== Gallus gallus MRPL10 (Uncharacterized protein) ==

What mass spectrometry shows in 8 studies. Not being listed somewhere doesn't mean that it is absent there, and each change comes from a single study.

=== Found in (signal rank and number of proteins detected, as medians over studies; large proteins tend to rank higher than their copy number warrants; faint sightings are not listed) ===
liver  rank 960 of 3300 (2 studies, 690 to 1200)
chondrogenic micromass culture  rank 1300 of 5900 (1 study)
midbrain  rank 1800 of 5800 (1 study)
DT40 cells  rank 2000 of 5100 (2 studies, 1800 to 2300)
brain  rank 2500 of 6300 (1 study)

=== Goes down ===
day 15 vs day 1 of chondrogenic culture [chondrogenic micromass cultures from chicken embryonic limb bud chondroprogenitor cells]: 1.7x (n=3)
day 6 vs day 1 of chondrogenic culture [chondrogenic micromass cultures from chicken embryonic limb bud chondroprogenitor cells]: 1.8x (n=3)

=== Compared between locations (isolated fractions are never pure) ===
migrasomes (trypsin) vs cell body [Gallus gallus embryo cells]: 2.2x higher (n=2)